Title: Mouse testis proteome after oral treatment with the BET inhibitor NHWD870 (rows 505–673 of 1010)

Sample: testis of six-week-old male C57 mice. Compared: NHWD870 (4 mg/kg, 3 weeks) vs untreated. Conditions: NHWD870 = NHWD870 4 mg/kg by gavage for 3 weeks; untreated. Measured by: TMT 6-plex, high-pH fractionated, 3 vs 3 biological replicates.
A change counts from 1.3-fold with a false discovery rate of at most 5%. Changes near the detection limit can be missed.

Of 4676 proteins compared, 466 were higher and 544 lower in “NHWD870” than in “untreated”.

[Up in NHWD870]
* Tm7sf2, Delta(14)-sterol reductase TM7SF2 [Q71KT5] [1.4x, 3/3 agree]
* Pgs1, CDP-diacylglycerol--glycerol-3-phosphate 3-phosphatidyltransferase, mitochondrial [Q8BHF7] [1.4x, 3/3 agree]
* Ndufa4, Cytochrome c oxidase subunit NDUFA4 [Q62425] [1.4x, 3/3 agree]
* Acss1, Acetyl-coenzyme A synthetase 2-like, mitochondrial [Q99NB1] [1.4x, 3/3 agree]
* Plg, Plasminogen [P20918] [1.4x, 3/3 agree]
* Cyp51a1, Lanosterol 14-alpha demethylase [Q8K0C4] [1.4x, 3/3 agree]
* Peg10, Retrotransposon-derived protein PEG10 [Q7TN75] [1.4x, 3/3 agree]
* Cdh2, Cadherin-2 [P15116] [1.4x, 3/3 agree]
* Cdc42, Cell division control protein 42 homolog [P60766] [1.4x, 3/3 agree]
* Palld, Palladin [Q9ET54] [1.4x, 3/3 agree]
* Serpina6, Corticosteroid-binding globulin [Q06770] [1.4x, 3/3 agree]
* Esf1, ESF1 homolog [Q3V1V3] [1.4x, 3/3 agree]
* Slc25a4, ADP/ATP translocase 1 [P48962] [1.4x, 3/3 agree]
* Hspg2, Basement membrane-specific heparan sulfate proteoglycan core protein [Q05793] [1.4x, 3/3 agree]
* Vwa5a, von Willebrand factor A domain-containing protein 5A [Q99KC8] [1.4x, 3/3 agree]
* Xrcc6, X-ray repair cross-complementing protein 6 [P23475] [1.4x, 3/3 agree]
* Casp6, Caspase-6 [O08738] [1.4x, 3/3 agree]
* Ncor2, Nuclear receptor corepressor 2 [Q9WU42] [1.4x, 3/3 agree]
* Slc25a18, Mitochondrial glutamate carrier 2 [Q9DB41] [1.4x, 3/3 agree]
* Ctsf, Cathepsin F [Q9R013] [1.4x, 3/3 agree]
* Sgo2a, Shugoshin 2A [Q7TSY8] [1.4x, 3/3 agree]
* Casp8, Caspase-8 [O89110] [1.4x, 3/3 agree]
* Gstm1, Glutathione S-transferase Mu 1 [P10649] [1.4x, 3/3 agree]
* Atp2b1, Plasma membrane calcium-transporting ATPase 1 [G5E829] [1.4x, 3/3 agree]
* Mthfd2, Bifunctional methylenetetrahydrofolate dehydrogenase/cyclohydrolase, mitochondrial [P18155] [1.4x, 3/3 agree]
* Arhgap18, Rho GTPase-activating protein 18 [Q8K0Q5] [1.4x, 3/3 agree]
* Snta1, Alpha-1-syntrophin [Q61234] [1.4x, 3/3 agree]
* Srsf7, Serine/arginine-rich splicing factor 7 [Q8BL97] [1.4x, 3/3 agree]
* Vta1, Vacuolar protein sorting-associated protein VTA1 homolog [Q9CR26] [1.4x, 3/3 agree]
* Scara5, Scavenger receptor class A member 5 [Q8K299] [1.4x, 3/3 agree]
* Psap, Prosaposin [Q61207] [1.4x, 3/3 agree]
* Arpc1b, Actin-related protein 2/3 complex subunit 1B [Q9WV32] [1.4x, 3/3 agree]
* Gyg1, Glycogenin-1 [Q9R062] [1.4x, 3/3 agree]
* Ptgr3, Prostaglandin reductase-3 [Q8BGC4] [1.4x, 3/3 agree]
* Mt2, Metallothionein-2 [P02798] [1.4x, 3/3 agree]
* Tmod3, Tropomodulin-3 [Q9JHJ0] [1.4x, 3/3 agree]
* Rmdn2, Regulator of microtubule dynamics protein 2 [Q8BSE0] [1.4x, 3/3 agree]
* Dcxr, L-xylulose reductase [Q91X52] [1.4x, 3/3 agree]
* Spon1, Spondin-1 [Q8VCC9] [1.4x, 3/3 agree]
* Npl, N-acetylneuraminate lyase [Q9DCJ9] [1.4x, 3/3 agree]
* Folr1, Folate receptor alpha [P35846] [1.4x, 3/3 agree]
* Rassf2, Ras association domain-containing protein 2 [Q8BMS9] [1.4x, 3/3 agree]
* Cotl1, Coactosin-like protein [Q9CQI6] [1.4x, 3/3 agree]
* Sfxn3, Sideroflexin-3 [Q91V61] [1.4x, 3/3 agree]
* Arhgap17, Rho GTPase-activating protein 17 [Q3UIA2] [1.4x, 3/3 agree]
* Podxl, Podocalyxin [Q9R0M4] [1.4x, 3/3 agree]
* Ndufa3, NADH dehydrogenase [ubiquinone] 1 alpha subcomplex subunit 3 [Q9CQ91] [1.4x, 3/3 agree]
* Brk1, Protein BRICK1 [Q91VR8] [1.4x, 3/3 agree]
* Gng5, Guanine nucleotide-binding protein G(I)/G(S)/G(O) subunit gamma-5 [Q80SZ7] [1.4x, 3/3 agree]
* Stab1, Stabilin-1 [Q8R4Y4] [1.4x, 3/3 agree]
* Slc27a6, Long-chain fatty acid transport protein 6 [E9Q9W4] [1.4x, 3/3 agree]
* Tppp3, Tubulin polymerization-promoting protein family member 3 [Q9CRB6] [1.4x, 3/3 agree]
* Hp1bp3, Heterochromatin protein 1-binding protein 3 [Q3TEA8] [1.4x, 3/3 agree]
* Hk2, Hexokinase-2 [O08528] [1.4x, 3/3 agree]
* Myo6, Unconventional myosin-VI [Q64331] [1.4x, 3/3 agree]
* Lonp1, Lon protease homolog, mitochondrial [Q8CGK3] [1.4x, 3/3 agree]
* Ivd, Isovaleryl-CoA dehydrogenase, mitochondrial [Q9JHI5] [1.4x, 3/3 agree]
* Hsd17b3, 17-beta-hydroxysteroid dehydrogenase type 3 [P70385] [1.4x, 3/3 agree]
* Rab3a, Ras-related protein Rab-3A [P63011] [1.4x, 3/3 agree]
* Pycr3, Pyrroline-5-carboxylate reductase 3 [Q9DCC4] [1.4x, 3/3 agree]
* Fcgrt, IgG receptor FcRn large subunit p51 [Q61559] [1.4x, 3/3 agree]
* Uba5, Ubiquitin-like modifier-activating enzyme 5 [Q8VE47] [1.4x, 3/3 agree]
* Ppip5k2, Inositol hexakisphosphate and diphosphoinositol-pentakisphosphate kinase 2 [Q6ZQB6] [1.4x, 3/3 agree]
* Ap3m1, AP-3 complex subunit mu-1 [Q9JKC8] [1.4x, 3/3 agree]
* Efhd2, EF-hand domain-containing protein D2 [Q9D8Y0] [1.4x, 3/3 agree]
* Ccdc6, Coiled-coil domain-containing protein 6 [D3YZP9] [1.4x, 3/3 agree]
* Sphk2, Sphingosine kinase 2 [Q9JIA7] [1.4x, 3/3 agree]
* Parva, Alpha-parvin [Q9EPC1] [1.4x, 3/3 agree]
* Hadh, Hydroxyacyl-coenzyme A dehydrogenase, mitochondrial [Q61425] [1.4x, 3/3 agree]
* Slc39a7, Zinc transporter SLC39A7 [Q31125] [1.4x, 3/3 agree]
* Myl12b, Myosin regulatory light chain 12B [Q3THE2] [1.4x, 3/3 agree]
* Aldh2, Aldehyde dehydrogenase, mitochondrial [P47738] [1.4x, 3/3 agree]
* Prkar2b, cAMP-dependent protein kinase type II-beta regulatory subunit [P31324] [1.4x, 3/3 agree]
* Mboat2, Membrane-bound glycerophospholipid O-acyltransferase 2 [Q8R3I2] [1.4x, 3/3 agree]
* Slc27a4, Long-chain fatty acid transport protein 4 [Q91VE0] [1.4x, 3/3 agree]
* Fabp5, Fatty acid-binding protein 5 [Q05816] [1.4x, 3/3 agree]
* Surf1, Surfeit locus protein 1 [P09925] [1.4x, 3/3 agree]
* Mylk, Myosin light chain kinase, smooth muscle [Q6PDN3] [1.4x, 3/3 agree]
* Idh2, Isocitrate dehydrogenase [NADP], mitochondrial [P54071] [1.4x, 3/3 agree]
* Msi1, RNA-binding protein Musashi homolog 1 [Q61474] [1.4x, 3/3 agree]
* Gpd1, Glycerol-3-phosphate dehydrogenase [NAD(+)], cytoplasmic [P13707] [1.4x, 3/3 agree]
* Tubb2a/Tubb2b, Tubulin beta-2A chain [Q7TMM9] [1.4x, 3/3 agree]
* Fcho2, F-BAR domain only protein 2 [Q3UQN2] [1.4x, 3/3 agree]
* Unc13d, Protein unc-13 homolog D [B2RUP2] [1.4x, 3/3 agree]

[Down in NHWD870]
* Ift81, Intraflagellar transport protein 81 homolog [O35594] [1.5x, 3/3 agree]
* Ccdc91, Coiled-coil domain-containing protein 91 [Q9D8L5] [1.5x, 3/3 agree]
* Pde1c, Dual specificity calcium/calmodulin-dependent 3',5'-cyclic nucleotide phosphodiesterase 1C [Q64338] [1.5x, 3/3 agree]
* Gopc, Golgi-associated PDZ and coiled-coil motif-containing protein [Q8BH60] [1.5x, 3/3 agree]
* Asns, Asparagine synthetase [glutamine-hydrolyzing] [Q61024] [1.5x, 3/3 agree]
* Hsp90aa1, Heat shock protein HSP 90-alpha [P07901] [1.5x, 3/3 agree]
* Pgp, Glycerol-3-phosphate phosphatase [Q8CHP8] [1.5x, 3/3 agree]
* Ptpdc1, Protein tyrosine phosphatase domain-containing protein 1 [Q6NZK8] [1.5x, 3/3 agree]
* Tsks, Testis-specific serine kinase substrate [O54887] [1.5x, 3/3 agree]
* Kif9, Kinesin-like protein KIF9 [Q9WV04] [1.5x, 3/3 agree]
* Hip1r, Huntingtin-interacting protein 1-related protein [Q9JKY5] [1.5x, 3/3 agree]
* Chmp2b, Charged multivesicular body protein 2b [Q8BJF9] [1.5x, 3/3 agree]
* Odad4, Outer dynein arm-docking complex subunit 4 [Q9D4B2] [1.5x, 3/3 agree]
* Fbp1, Fructose-1,6-bisphosphatase 1 [Q9QXD6] [1.5x, 3/3 agree]
* Ccdc39, Coiled-coil domain-containing protein 39 [Q9D5Y1] [1.5x, 3/3 agree]
* Ttc21b, Tetratricopeptide repeat protein 21B [Q0HA38] [1.5x, 3/3 agree]
* Znrf4, E3 ubiquitin-protein ligase ZNRF4 [Q9DAH2] [1.5x, 3/3 agree]
* Tprn, Taperin [A2AI08] [1.5x, 3/3 agree]
* Arhgef6, Rho guanine nucleotide exchange factor 6 [Q8K4I3] [1.5x, 3/3 agree]
* Prss39, Inactive serine protease 39 [O70169] [1.5x, 3/3 agree]
* Pdha2, Pyruvate dehydrogenase E1 component subunit alpha, testis-specific form, mitochondrial [P35487] [1.5x, 3/3 agree]
* Ift122, Intraflagellar transport protein 122 homolog [Q6NWV3] [1.5x, 3/3 agree]
* Tkfc, Triokinase/FMN cyclase [Q8VC30] [1.5x, 3/3 agree]
* Ubr7, Putative E3 ubiquitin-protein ligase UBR7 [Q8BU04] [1.5x, 3/3 agree]
* Gstt3, Glutathione S-transferase theta-3 [Q99L20] [1.5x, 3/3 agree]
* Ybx3, Y-box-binding protein 3 [Q9JKB3] [1.5x, 3/3 agree]
* Nsmce1, Non-structural maintenance of chromosomes element 1 homolog [Q9D720] [1.5x, 3/3 agree]
* Cd109, CD109 antigen [Q8R422] [1.5x, 3/3 agree]
* Insl6, Insulin-like peptide INSL6 [Q9QY05] [1.5x, 3/3 agree]
* Pfn3, Profilin-3 [Q9DAD6] [1.5x, 3/3 agree]
* Fbxw5, F-box/WD repeat-containing protein 5 [Q9QXW2] [1.5x, 3/3 agree]
* Ccdc117, Coiled-coil domain-containing protein 117 [Q6PB51] [1.5x, 3/3 agree]
* Cstf2t, Cleavage stimulation factor subunit 2 tau variant [Q8C7E9] [1.5x, 3/3 agree]
* Hagh, Hydroxyacylglutathione hydrolase, mitochondrial [Q99KB8] [1.5x, 3/3 agree]
* Spata31f3, Protein SPATA31F3 [Q80YD3] [1.5x, 3/3 agree]
* Fxr1, RNA-binding protein FXR1 [Q61584] [1.5x, 3/3 agree]
* Traf3ip1, TRAF3-interacting protein 1 [Q149C2] [1.5x, 3/3 agree]
* Dynll1, Dynein light chain 1, cytoplasmic [P63168] [1.5x, 3/3 agree]
* Acsl3, Fatty acid CoA ligase Acsl3 [Q9CZW4] [1.4x, 3/3 agree]
* Yrdc, Threonylcarbamoyl-AMP synthase [Q3U5F4] [1.4x, 3/3 agree]
* Ddx4, ATP-dependent RNA helicase DDX4 [Q61496] [1.4x, 3/3 agree]
* Nap1l1, Nucleosome assembly protein 1-like 1 [P28656] [1.4x, 3/3 agree]
* Adam18, Disintegrin and metalloproteinase domain-containing protein 18 [Q9R157] [1.4x, 3/3 agree]
* Ttll10, Protein polyglycylase TTLL10 [A4Q9F3] [1.4x, 3/3 agree]
* Kif27, Kinesin-like protein KIF27 [Q7M6Z4] [1.4x, 3/3 agree]
* Dnajb6/Dnajb7, DnaJ homolog subfamily B member 6 [O54946] [1.4x, 3/3 agree]
* Q9CRC3, UPF0235 protein C15orf40 homolog [1.4x, 3/3 agree]
* Vps13a, Intermembrane lipid transfer protein VPS13A [Q5H8C4] [1.4x, 3/3 agree]
* Tmigd3, Transmembrane domain-containing protein TMIGD3 [G3X8R9] [1.4x, 3/3 agree]
* Sox30, Transcription factor SOX-30 [Q8CGW4] [1.4x, 3/3 agree]
* Hyou1, Hypoxia up-regulated protein 1 [Q9JKR6] [1.4x, 3/3 agree]
* Fhl5, Four and a half LIM domains protein 5 [Q9WTX7] [1.4x, 3/3 agree]
* Zmynd10, Zinc finger MYND domain-containing protein 10 [Q99ML0] [1.4x, 3/3 agree]
* Brd8, Bromodomain-containing protein 8 [Q8R3B7] [1.4x, 3/3 agree]
* Hspa4l, Heat shock 70 kDa protein 4L [P48722] [1.4x, 3/3 agree]
* Pdzk1, Na(+)/H(+) exchange regulatory cofactor NHE-RF3 [Q9JIL4] [1.4x, 3/3 agree]
* Gnao1, Guanine nucleotide-binding protein G(o) subunit alpha [P18872] [1.4x, 3/3 agree]
* Slc38a10, Solute carrier family 38 member 10 [Q5I012] [1.4x, 3/3 agree]
* Lipe, Hormone-sensitive lipase [P54310] [1.4x, 3/3 agree]
* Ift22, Intraflagellar transport protein 22 homolog [Q9DAI2] [1.4x, 3/3 agree]
* Capn11, Calpain-11 [Q6J756] [1.4x, 3/3 agree]
* Septin10, Septin-10 [Q8C650] [1.4x, 3/3 agree]
* Trim28, Transcription intermediary factor 1-beta [Q62318] [1.4x, 3/3 agree]
* Znrd2, Protein ZNRD2 [P56873] [1.4x, 3/3 agree]
* Spesp1, Sperm equatorial segment protein 1 [Q9D5A0] [1.4x, 3/3 agree]
* Ccdc77, Coiled-coil domain-containing protein 77 [Q9CZH8] [1.4x, 3/3 agree]
* Ccdc40, Coiled-coil domain-containing protein 40 [Q8BI79] [1.4x, 3/3 agree]
* Jpt1, Jupiter microtubule associated homolog 1 [P97825] [1.4x, 3/3 agree]
* Syce1l, Synaptonemal complex central element protein 1-like [Q5D525] [1.4x, 3/3 agree]
* Dlat, Dihydrolipoyllysine-residue acetyltransferase component of pyruvate dehydrogenase complex, mitochondrial [Q8BMF4] [1.4x, 3/3 agree]
* Ift80, Intraflagellar transport protein 80 homolog [Q8K057] [1.4x, 3/3 agree]
* Tekt1, Tektin-1 [Q9DAJ2] [1.4x, 3/3 agree]
* Elapor1, Endosome/lysosome-associated apoptosis and autophagy regulator 1 [A2AFS3] [1.4x, 3/3 agree]
* Gnl2, Nucleolar GTP-binding protein 2 [Q99LH1] [1.4x, 3/3 agree]
* Stk11, Serine/threonine-protein kinase STK11 [Q9WTK7] [1.4x, 3/3 agree]
* Dnpep, Aspartyl aminopeptidase [Q9Z2W0] [1.4x, 3/3 agree]
* Sh3kbp1, SH3 domain-containing kinase-binding protein 1 [Q8R550] [1.4x, 3/3 agree]
* Ift27, Intraflagellar transport protein 27 homolog [Q9D0P8] [1.4x, 3/3 agree]
* Gpd2, Glycerol-3-phosphate dehydrogenase, mitochondrial [Q64521] [1.4x, 3/3 agree]
* Ralgps2, Ras-specific guanine nucleotide-releasing factor RalGPS2 [Q9ERD6] [1.4x, 3/3 agree]
* Sord, Sorbitol dehydrogenase [Q64442] [1.4x, 3/3 agree]
* Tdrd9, ATP-dependent RNA helicase TDRD9 [Q14BI7] [1.4x, 3/3 agree]
* Eif4e, Eukaryotic translation initiation factor 4E [P63073] [1.4x, 3/3 agree]
* Dennd5b, DENN domain-containing protein 5B [A2RSQ0] [1.4x, 3/3 agree]
* Pde6d, Retinal rod rhodopsin-sensitive cGMP 3',5'-cyclic phosphodiesterase subunit delta [O55057] [1.4x, 3/3 agree]